Mus musculus Drp2 – Dystrophin-related protein 2 [Q05AA6]

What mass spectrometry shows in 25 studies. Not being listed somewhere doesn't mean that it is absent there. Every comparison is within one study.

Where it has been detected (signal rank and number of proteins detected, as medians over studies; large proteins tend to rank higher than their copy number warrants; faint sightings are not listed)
• sciatic nerve; no. 350 of 5500 (6 studies, 310 to 430)
• dorsal root ganglion; no. 740 of 7900 (3 studies, 320 to 1400)
• peripheral nerve; no. 660 of 2900 (1 study)
• cerebral microvessels; no. 1300 of 2300 (1 study)
• cerebral cortex; no. 3800 of 7500 (2 studies, 3500 to 4100)
• striatum; no. 4500 of 8300 (2 studies, 4400 to 4600)
• brain; no. 4600 of 8500 (4 studies, 3900 to 7000)
• hippocampus; no. 5100 of 8400 (1 study)
• cortical neurons; no. 5900 of 8600 (1 study)
• subcutaneous adipose tissue; no. 6000 of 8700 (1 study)

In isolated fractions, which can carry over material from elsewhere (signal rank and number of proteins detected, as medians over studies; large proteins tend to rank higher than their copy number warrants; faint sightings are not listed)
• sciatic nerve, myelin; no. 140 of 1000 (1 study)

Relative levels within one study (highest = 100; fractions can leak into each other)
• sciatic nerve 100, dorsal root ganglion 34, dorsal spinal cord 8, paw skin 1

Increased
• 14-week-old vs 4-week-old females, in sciatic nerve of C57BL/6J mice: 1.5x (n=3)

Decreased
• hepatocyte-specific Atg7 knockout vs control, in cytoplasmic fraction of livers from 3-month-old C57BL/6 mice: 43x
• spared nerve injury vs sham surgery, 14 days after, in sciatic nerve of 4-week-old male mice: 1.7x (n=6)

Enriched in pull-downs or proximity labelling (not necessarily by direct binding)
• PSD95-TurboID in stratum oriens vs control TurboID, in biotinylated proteins captured from hippocampal CA1 of mice: 2.6x (n=4)
• PSD95-TurboID in stratum radiatum vs control TurboID, in biotinylated proteins captured from hippocampal CA1 of mice: 3.3x (n=4)
• Homer1 intrabody-TurboID vs control TurboID, in biotinylated proteins captured from hippocampal CA1 pyramidal neurons of mice: 4.3x (n=4)

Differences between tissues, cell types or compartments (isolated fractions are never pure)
• dorsal spinal cord vs dorsal root ganglia, in Mus musculus: 4x lower (n=6)

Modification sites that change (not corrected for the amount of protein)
• T144 phosphorylation (Q13474): 4OHT induction of cRAF-ErT2 (2 h) vs non-induced, both with DMSO, in Erk1-knockout, Erk2-null mouse embryonic stem cells expressing analogue-sensitive Erk2 Q103A and inducible cRAF-ErT2: 3.7x higher (n=3)
• T910 phosphorylation (Q05AA6): pilocarpine-induced status epilepticus vs mock treatment, both 4 h after, diazepam given to both, in hippocampus of adult male C57BL/6N mice: 1.4x lower (n=4)